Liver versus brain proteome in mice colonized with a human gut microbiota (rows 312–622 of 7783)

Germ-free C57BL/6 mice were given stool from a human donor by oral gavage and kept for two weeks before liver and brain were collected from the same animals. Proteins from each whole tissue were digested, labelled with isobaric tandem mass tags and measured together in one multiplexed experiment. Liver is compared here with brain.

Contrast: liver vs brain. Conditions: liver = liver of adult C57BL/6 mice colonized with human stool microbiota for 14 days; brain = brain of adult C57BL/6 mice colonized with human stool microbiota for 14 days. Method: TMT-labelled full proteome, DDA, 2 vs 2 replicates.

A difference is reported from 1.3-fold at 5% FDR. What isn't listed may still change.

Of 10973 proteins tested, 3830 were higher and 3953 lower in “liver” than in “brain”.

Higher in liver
• Rrbp1, Ribosome-binding protein 1 | 8-fold
• Gckr, Glucokinase regulatory protein | 8-fold
• Xdh, Xanthine dehydrogenase/oxidase | 8-fold
• Amy2a5, Pancreatic alpha-amylase 2a5 | 8-fold
• Haao, 3-hydroxyanthranilate 3,4-dioxygenase | 8-fold
• Cyp2c54, Cytochrome P450 2C54 | 7.9-fold
• Gys2, Glycogen [starch] synthase, liver | 7.9-fold
• Abcg4, ATP-binding cassette subfamily G member 4 | 7.8-fold
• Fbp1, Fructose-1,6-bisphosphatase 1 | 7.8-fold
• Pdia5, Protein disulfide-isomerase A5 | 7.8-fold
• Nat8f1, N-acetyltransferase 8F1 | 7.8-fold
• Amy1, Alpha-amylase 1 | 7.7-fold
• Gstt1, Glutathione S-transferase theta-1 | 7.7-fold
• Apol9b, Apolipoprotein L 9b | 7.7-fold
• Cyp2c23, Cytochrome P450 2C44 | 7.7-fold
• Pnliprp1, Inactive pancreatic lipase-related protein 1 | 7.7-fold
• Akr1d1, Aldo-keto reductase family 1 member D1 | 7.7-fold
• Sult2a8, Sulfotransferase 2A8 | 7.6-fold
• Acsl5, Long-chain-fatty-acid--CoA ligase 5 | 7.6-fold
• Pdia2, Protein disulfide-isomerase A2 | 7.6-fold
• Tmbim6, Bax inhibitor 1 | 7.6-fold
• Cyp3a25, Cytochrome P450 3A25 | 7.6-fold
• Cldn3, Claudin-3 | 7.5-fold
• Sec14l2, SEC14-like protein 2 | 7.5-fold
• Hsd17b6, 17-beta-hydroxysteroid dehydrogenase type 6 | 7.5-fold
• Aadac, Arylacetamide deacetylase | 7.5-fold
• Ces1f, Carboxylesterase 1F | 7.5-fold
• Gpt, Alanine aminotransferase 1 | 7.4-fold
• Brpf3, Bromodomain and PHD finger-containing protein 3 | 7.4-fold
• Aqp9, Aquaporin-9 | 7.4-fold
• Plin2, Perilipin-2 | 7.4-fold
• Acox1, Peroxisomal acyl-coenzyme A oxidase 1 | 7.4-fold
• Cyp27a1, Sterol 26-hydroxylase, mitochondrial | 7.4-fold
• Dio1, Type I iodothyronine deiodinase | 7.4-fold
• Cyp7b1, Cytochrome P450 7B1 | 7.3-fold
• Hsd11b1, 11-beta-hydroxysteroid dehydrogenase 1 | 7.3-fold
• Dpys, Dihydropyrimidinase | 7.3-fold
• Cyp3a11, Cytochrome P450 3A11 | 7.3-fold
• Inhbc, Inhibin beta C chain | 7.3-fold
• Ceacam2, Cell adhesion molecule CEACAM2 | 7.3-fold
• Slc25a15, Mitochondrial ornithine transporter 1 | 7.3-fold
• Slc35d1, Nucleotide sugar transporter SLC35D1 | 7.3-fold
• Tmprss6, Transmembrane protease serine 6 | 7.3-fold
• Pbld2, Phenazine biosynthesis-like domain-containing protein 2 | 7.2-fold
• Haus5, HAUS augmin-like complex subunit 5 | 7.2-fold
• Serpini2, Serpin I2 | 7.2-fold
• Slco2b1, Solute carrier organic anion transporter family member 2B1 | 7.1-fold
• Slco2a1, Solute carrier organic anion transporter family member 2A1 | 7.1-fold
• Bbox1, Gamma-butyrobetaine dioxygenase | 7.1-fold
• Creg1, Protein CREG1 | 7.1-fold
• Oat, Ornithine aminotransferase, mitochondrial | 7-fold
• Reep6, Receptor expression-enhancing protein 6 | 7-fold
• Pxmp2, Peroxisomal membrane protein 2 | 7-fold
• Prodh2, Hydroxyproline dehydrogenase | 7-fold
• Aldh1a7, Aldehyde dehydrogenase, cytosolic 1 | 7-fold
• Ak2, Adenylate kinase 2, mitochondrial | 7-fold
• Gls2, Glutaminase liver isoform, mitochondrial | 7-fold
• Ces2g, Carboxylic ester hydrolase | 6.9-fold
• H6pd, GDH/6PGL endoplasmic bifunctional protein | 6.9-fold
• Nat8f2, N-acetyltransferase family 8 member 2 | 6.9-fold
• Nnmt, Nicotinamide N-methyltransferase | 6.9-fold
• Ftl1, Ferritin light chain 1 | 6.9-fold
• Adk, Adenosine kinase | 6.9-fold
• Agmo, Alkylglycerol monooxygenase | 6.8-fold
• Echdc3, Enoyl-CoA hydratase domain-containing protein 3, mitochondrial | 6.8-fold
• Fkbp11, Peptidyl-prolyl cis-trans isomerase FKBP11 | 6.8-fold
• Cyp2c68, Cytochrome P450, family 2, subfamily c, polypeptide 68 | 6.8-fold
• Scd1, Acyl-CoA desaturase 1 | 6.8-fold
• Hsd17b13, 17-beta-hydroxysteroid dehydrogenase 13 | 6.8-fold
• Psmb9, Proteasome subunit beta type-9 | 6.7-fold
• Mup17, Major urinary protein 17 | 6.7-fold
• Gnpnat1, Glucosamine 6-phosphate N-acetyltransferase | 6.7-fold
• Aspg, 60 kDa lysophospholipase | 6.6-fold
• Slco1a1, Solute carrier organic anion transporter family member 1A1 | 6.6-fold
• Tmem205, Transmembrane protein 205 | 6.6-fold
• Rida, 2-iminobutanoate/2-iminopropanoate deaminase | 6.6-fold
• Afmid, Kynurenine formamidase | 6.6-fold
• Gck, Hexokinase-4 | 6.6-fold
• Cdo1, Cysteine dioxygenase type 1 | 6.6-fold
• Tdo2, Tryptophan 2,3-dioxygenase | 6.6-fold
• G6pc1, Glucose-6-phosphatase catalytic subunit 1 | 6.5-fold
• Oasl1, 2'-5'-oligoadenylate synthase-like protein 1 | 6.5-fold
• Scarb1, Scavenger receptor class B member 1 | 6.5-fold
• Cyp2c39, Cytochrome P450 2C39 | 6.5-fold
• Mup20, Major urinary protein 20 | 6.5-fold
• Hp, Haptoglobin | 6.5-fold
• F11, Coagulation factor XI | 6.4-fold
• Baat, Bile acid-CoA:amino acid N-acyltransferase | 6.4-fold
• Krt8, Keratin, type II cytoskeletal 8 | 6.4-fold
• Gstt3, Glutathione S-transferase theta-3 | 6.4-fold
• B2m, Beta-2-microglobulin | 6.4-fold
• Rmdn2, Regulator of microtubule dynamics protein 2 | 6.4-fold
• Ddt, D-dopachrome decarboxylase | 6.4-fold
• Akr1c20, Akr1c20 protein | 6.3-fold
• Cmah, Cytidine monophosphate-N-acetylneuraminic acid hydroxylase | 6.3-fold
• Elovl2, Very long chain fatty acid elongase 2 | 6.3-fold
• Gpam, Glycerol-3-phosphate acyltransferase 1, mitochondrial | 6.3-fold
• Abcd3, ATP-binding cassette sub-family D member 3 | 6.3-fold
• Pfkfb1, 6-phosphofructo-2-kinase/fructose-2,6-bisphosphatase 1 | 6.3-fold
• Ssr1, Translocon-associated protein subunit alpha | 6.2-fold
• Moap1, Modulator of apoptosis 1 | 6.2-fold
• Acat3, Acetyl-Coenzyme A acetyltransferase 3 | 6.2-fold
• Hpgd, 15-hydroxyprostaglandin dehydrogenase [NAD(+)] | 6.2-fold
• Ephx1, Epoxide hydrolase 1 | 6.2-fold
• Cyp2b10, Cytochrome P450 2B10 | 6.2-fold
• Lgals9, Galectin-9 | 6.2-fold
• Cbs, Cystathionine beta-synthase | 6.1-fold
• Agmat, Guanidino acid hydrolase, mitochondrial | 6.1-fold
• Akr1c19, Aldo-keto reductase family 1, member C19 | 6.1-fold
• Aldob, Fructose-bisphosphate aldolase B | 6.1-fold
• Slco1b2, Solute carrier organic anion transporter family member 1B2 | 6.1-fold
• Cyp4v2, Cytochrome P450 4V2 | 6.1-fold
• Eppk1, Epiplakin | 6.1-fold
• Acads, Short-chain specific acyl-CoA dehydrogenase, mitochondrial | 6.1-fold
• Mthfs, 5-formyltetrahydrofolate cyclo-ligase | 6.1-fold
• Ppp1r3b, Protein phosphatase 1 regulatory subunit 3B | 6-fold
• Tm7sf2, Delta(14)-sterol reductase TM7SF2 | 6-fold
• Mgat1, Alpha-1,3-mannosyl-glycoprotein 2-beta-N-acetylglucosaminyltransferase | 6-fold
• Glyat, Glycine N-acyltransferase | 6-fold
• Hmgcl, Hydroxymethylglutaryl-CoA lyase, mitochondrial | 6-fold
• Acsm5, Acyl-coenzyme A synthetase ACSM5, mitochondrial | 6-fold
• Naprt, Nicotinate phosphoribosyltransferase | 6-fold
• Idnk, Probable gluconokinase | 6-fold
• Gsta5, Glutathione S-transferase | 6-fold
• Abca6, ATP-binding cassette sub-family A member 6 | 6-fold
• Aass, Alpha-aminoadipic semialdehyde synthase, mitochondrial | 6-fold
• Ugt3a2, UDP-glucuronosyltransferase 3A2 | 6-fold
• Mup8, Major urinary protein 8 | 6-fold
• Cyp2c70, Cytochrome P450 2C70 | 6-fold
• Atp11c, Phospholipid-transporting ATPase 11C | 6-fold
• Mug2, Murinoglobulin-2 | 6-fold
• H2-K1, H-2 class I histocompatibility antigen, K-B alpha chain | 6-fold
• Proc, Vitamin K-dependent protein C | 5.9-fold
• Vkorc1, Vitamin K epoxide reductase complex subunit 1 | 5.9-fold
• Pctp, Phosphatidylcholine transfer protein | 5.9-fold
• Cyp2d22, Cytochrome P450 | 5.9-fold
• Cyp4f13, Cytochrome P450 CYP4F13 | 5.9-fold
• Tymp, Thymidine phosphorylase | 5.9-fold
• Sult1b1, Sulfotransferase 1B1 | 5.8-fold
• Pex11g, Peroxisomal membrane protein 11C | 5.8-fold
• Suclg2, Succinate--CoA ligase [GDP-forming] subunit beta, mitochondrial | 5.8-fold
• Slc6a12, Sodium- and chloride-dependent betaine transporter | 5.8-fold
• Idh1, Isocitrate dehydrogenase [NADP] cytoplasmic | 5.8-fold
• Gm4756, Predicted gene 4756 | 5.8-fold
• Ifi35, Interferon-induced 35 kDa protein homolog | 5.8-fold
• Cd1d1, Antigen-presenting glycoprotein CD1d1 | 5.8-fold
• Hacl1, 2-hydroxyacyl-CoA lyase 1 | 5.8-fold
• Gcdh, Glutaryl-CoA dehydrogenase, mitochondrial | 5.7-fold
• Gch1, GTP cyclohydrolase 1 | 5.7-fold
• Clec2d, C-type lectin domain family 2 member D | 5.7-fold
• Iigp1, Interferon-inducible GTPase 1 | 5.7-fold
• Man2a1, Alpha-mannosidase 2 | 5.7-fold
• Ifi47, GTP-binding protein | 5.7-fold
• Iqgap2, Ras GTPase-activating-like protein IQGAP2 | 5.7-fold
• Ido2, Indoleamine 2,3-dioxygenase 2 | 5.6-fold
• Dhtkd1, 2-oxoadipate dehydrogenase complex component E1 | 5.6-fold

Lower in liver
• Celf3, CUGBP Elav-like family member 3 | 8-fold
• Atp1b2, Sodium/potassium-transporting ATPase subunit beta-2 | 8-fold
• Nsf, Vesicle-fusing ATPase | 8-fold
• Aqp4, Aquaporin-4 | 8-fold
• Cadps, Calcium-dependent secretion activator 1 | 8-fold
• F3, Tissue factor | 8-fold
• Pkm, Pyruvate kinase PKM | 7.9-fold
• Agap2, Arf-GAP with GTPase, ANK repeat and PH domain-containing protein 2 | 7.9-fold
• Pak1, Serine/threonine-protein kinase PAK 1 | 7.9-fold
• Slc24a4, Sodium/potassium/calcium exchanger 4 | 7.9-fold
• Map1a, Microtubule-associated protein 1A | 7.9-fold
• Prkar2b, cAMP-dependent protein kinase type II-beta regulatory subunit | 7.9-fold
• Mapt, Microtubule-associated protein tau | 7.9-fold
• Prkce, Protein kinase C epsilon type | 7.9-fold
• Fam169a, Soluble lamin-associated protein of 75 kDa | 7.9-fold
• Htra1, Serine protease HTRA1 | 7.9-fold
• Rbfox3, RNA binding protein fox-1 homolog 3 | 7.8-fold
• Pacsin1, Protein kinase C and casein kinase substrate in neurons protein 1 | 7.8-fold
• Chrm1, Muscarinic acetylcholine receptor M1 | 7.8-fold
• Frrs1l, DOMON domain-containing protein FRRS1L | 7.8-fold
• Gsg1l, Germ cell-specific gene 1-like protein | 7.8-fold
• Rtl8c, Cxx1c protein | 7.7-fold
• Slc35g2, Solute carrier family 35 member G2 | 7.7-fold
• Ncam2, Neural cell adhesion molecule 2 | 7.7-fold
• Tubb6, Tubulin beta-6 chain | 7.7-fold
• Snap91, Clathrin coat assembly protein AP180 | 7.6-fold
• Vcan, Versican core protein | 7.6-fold
• Stx1a, Syntaxin-1A | 7.6-fold
• Slc7a10, Asc-type amino acid transporter 1 | 7.6-fold
• Rab3a, Ras-related protein Rab-3A | 7.6-fold
• Cntn1, Contactin-1 | 7.6-fold
• Atp1a3, Sodium/potassium-transporting ATPase subunit alpha-3 | 7.6-fold
• Scrn1, Secernin-1 | 7.5-fold
• Gad1, Glutamate decarboxylase 1 | 7.5-fold
• Hepacam, Hepatic and glial cell adhesion molecule | 7.5-fold
• Slc29a2, Equilibrative nucleoside transporter 2 | 7.5-fold
• Map6d1, MAP6 domain-containing protein 1 | 7.5-fold
• Sirpa, Tyrosine-protein phosphatase non-receptor type substrate 1 | 7.5-fold
• Elavl3, ELAV-like protein 3 | 7.5-fold
• Map6, Microtubule-associated protein 6 | 7.4-fold
• Ptgds, Prostaglandin-H2 D-isomerase | 7.4-fold
• Slc7a11, Cystine/glutamate transporter | 7.4-fold
• Tubb3, Tubulin beta-3 chain | 7.4-fold
• Kiaa0513, Uncharacterized protein KIAA0513 | 7.4-fold
• Elavl2, ELAV-like protein 2 | 7.4-fold
• Lpar1, Lysophosphatidic acid receptor 1 | 7.4-fold
• Ppp2r2c, Serine/threonine-protein phosphatase 2A 55 kDa regulatory subunit B gamma isoform | 7.3-fold
• Cpne7, Copine-7 | 7.3-fold
• Gabra5, Gamma-aminobutyric acid receptor subunit alpha-5 | 7.3-fold
• Cnih2, Protein cornichon homolog 2 | 7.3-fold
• Entpd2, Ectonucleoside triphosphate diphosphohydrolase 2 | 7.3-fold
• Plppr2, Phospholipid phosphatase-related protein type 2 | 7.3-fold
• Dync1i1, Cytoplasmic dynein 1 intermediate chain 1 | 7.2-fold
• Nlgn2, Neuroligin-2 | 7.2-fold
• Phyhip, Phytanoyl-CoA hydroxylase-interacting protein | 7.2-fold
• Prkcb, Protein kinase C beta type | 7.2-fold
• Mag, Myelin-associated glycoprotein | 7.2-fold
• Sirt2, NAD-dependent protein deacetylase sirtuin-2 | 7.2-fold
• Ntrk2, BDNF/NT-3 growth factors receptor | 7.2-fold
• Dnal1, Dynein axonemal light chain 1 | 7.2-fold
• Rab6b, Ras-related protein Rab-6B | 7.2-fold
• Dnajc6, Auxilin | 7.2-fold
• Tubb2a, Tubulin beta-2A chain | 7.1-fold
• Gnao1, Guanine nucleotide-binding protein G(o) subunit alpha | 7.1-fold
• Rab3b, Ras-related protein Rab-3B | 7.1-fold
• Tppp, Tubulin polymerization-promoting protein | 7.1-fold
• Mpp2, MAGUK p55 subfamily member 2 | 7.1-fold
• Pmm1, Phosphomannomutase 1 | 7.1-fold
• Hdgfl3, Hepatoma-derived growth factor-related protein 3 | 7.1-fold
• Hspa12a, Heat shock 70 kDa protein 12A | 7.1-fold
• Kcna2, Potassium voltage-gated channel subfamily A member 2 | 7-fold
• Lsamp, Limbic system-associated membrane protein | 7-fold
• Fam131b, Protein FAM131B | 7-fold
• Rgs8, Regulator of G-protein signaling 8 | 7-fold
• Gpm6b, Neuronal membrane glycoprotein M6-b | 7-fold
• Cers1, Ceramide synthase 1 | 7-fold
• Ncdn, Neurochondrin | 6.9-fold
• Cplx3, Complexin-3 | 6.9-fold
• S100b, Protein S100-B | 6.9-fold
• Tubb4a, Tubulin beta-4A chain | 6.9-fold
• Astn1, Astrotactin-1 | 6.9-fold
• Nfasc, Neurofascin | 6.9-fold
• Mgst3, Glutathione S-transferase 3, mitochondrial | 6.9-fold
• Syndig1, Synapse differentiation-inducing gene protein 1 | 6.9-fold
• Atp6v0c, V-type proton ATPase 16 kDa proteolipid subunit c | 6.9-fold
• Gprin1, G protein-regulated inducer of neurite outgrowth 1 | 6.8-fold
• Rab3c, Ras-related protein Rab-3C | 6.8-fold
• Pde1b, Dual specificity calcium/calmodulin-dependent 3',5'-cyclic nucleotide phosphodiesterase 1B | 6.8-fold
• Camk2g, Calcium/calmodulin-dependent protein kinase type II subunit gamma | 6.8-fold
• Phf24, PHD finger protein 24 | 6.8-fold
• Acsbg1, Long-chain-fatty-acid--CoA ligase ACSBG1 | 6.8-fold
• Btbd17, BTB/POZ domain-containing protein 17 | 6.8-fold
• Kcnj10, ATP-sensitive inward rectifier potassium channel 10 | 6.8-fold
• Slc6a17, Sodium-dependent neutral amino acid transporter SLC6A17 | 6.8-fold
• Pak3, Serine/threonine-protein kinase PAK 3 | 6.8-fold
• Fam219a, Protein FAM219A | 6.7-fold
• Atp2b4, Plasma membrane calcium-transporting ATPase 4 | 6.7-fold
• Pgm2l1, Glucose 1,6-bisphosphate synthase | 6.7-fold
• Myo5a, Unconventional myosin-Va | 6.7-fold
• Tmsb4x, Thymosin beta-4 | 6.7-fold
• Rgs6, Regulator of G-protein signaling 6 | 6.7-fold
• Prrt3, Proline-rich transmembrane protein 3 | 6.7-fold
• Sh3glb2, Endophilin-B2 | 6.7-fold
• Fam177a1, Protein FAM177A1 | 6.7-fold
• Cyrib, CYFIP-related Rac1 interactor B | 6.7-fold
• Scg2, Secretogranin-2 | 6.6-fold
• Synpr, Synaptoporin | 6.6-fold
• Ttc9b, Tetratricopeptide repeat protein 9B | 6.6-fold
• Aldoa, Fructose-bisphosphate aldolase A | 6.6-fold
• Camk2d, Calcium/calmodulin-dependent protein kinase type II subunit delta | 6.6-fold
• Gabrg3, Gamma-aminobutyric acid receptor subunit gamma-3 | 6.6-fold
• Pfkp, ATP-dependent 6-phosphofructokinase, platelet type | 6.6-fold
• Hcn2, Potassium/sodium hyperpolarization-activated cyclic nucleotide-gated channel 2 | 6.6-fold
• Celf4, CUGBP Elav-like family member 4 | 6.6-fold
• Syn2, Synapsin-2 | 6.5-fold
• Ccsap, Centriole, cilia and spindle-associated protein | 6.5-fold
• Rogdi, Protein rogdi homolog | 6.5-fold
• Nap1l5, Nucleosome assembly protein 1-like 5 | 6.5-fold
• Fscn1, Fascin | 6.5-fold
• Diras2, GTP-binding protein Di-Ras2 | 6.5-fold
• Celf5, CUGBP, Elav-like family member 5 | 6.5-fold
• Pea15, Astrocytic phosphoprotein PEA-15 | 6.5-fold
• Ntng1, Netrin-G1 | 6.5-fold
• Gria2, Glutamate receptor 2 | 6.4-fold
• Syt12, Synaptotagmin-12 | 6.4-fold
• Pmch, Pro-MCH | 6.4-fold
• Pcbp3, Poly(rC)-binding protein 3 | 6.4-fold
• Pex5l, PEX5-related protein | 6.4-fold
• Rap1gds1, Rap1 GTPase-GDP dissociation stimulator 1 | 6.4-fold
• Slc18a2, Synaptic vesicular amine transporter | 6.4-fold
• Crebrf, CREB3 regulatory factor | 6.4-fold
• Tmod2, Tropomodulin-2 | 6.4-fold
• Slc3a2, Amino acid transporter heavy chain SLC3A2 | 6.4-fold
• Wscd1, Sialate:O-sulfotransferase 1 | 6.3-fold
• Slitrk1, SLIT and NTRK-like protein 1 | 6.3-fold
• Aak1, AP2-associated protein kinase 1 | 6.3-fold
• Syt17, Synaptotagmin-17 | 6.3-fold
• Dbn1, Drebrin | 6.3-fold
• Clcn6, H(+)/Cl(-) exchange transporter 6 | 6.3-fold
• L1cam, Neural cell adhesion molecule L1 | 6.3-fold
• Gabrb1, Gamma-aminobutyric acid receptor subunit beta-1 | 6.3-fold
• Ncan, Neurocan core protein | 6.3-fold
• Tnr, Tenascin-R | 6.3-fold
• Kcnd3, A-type voltage-gated potassium channel KCND3 | 6.3-fold
• Lhfpl4, LHFPL tetraspan subfamily member 4 protein | 6.3-fold
• Cds1, Phosphatidate cytidylyltransferase 1 | 6.2-fold
• Nova1, RNA-binding protein Nova-1 | 6.2-fold
• Tmem63c, Osmosensitive cation channel TMEM63C | 6.2-fold
• Ldhb, L-lactate dehydrogenase B chain | 6.2-fold
• Adcy5, Adenylate cyclase type 5 | 6.2-fold
• Gltp, Glycolipid transfer protein | 6.2-fold
• Kcnc3, Voltage-gated potassium channel KCNC3 | 6.2-fold
• Slc1a2, Excitatory amino acid transporter 2 | 6.1-fold
• Atp6v0a1, V-type proton ATPase 116 kDa subunit a 1 | 6.1-fold
• Cmtm5, CKLF-like MARVEL transmembrane domain-containing protein 5 | 6.1-fold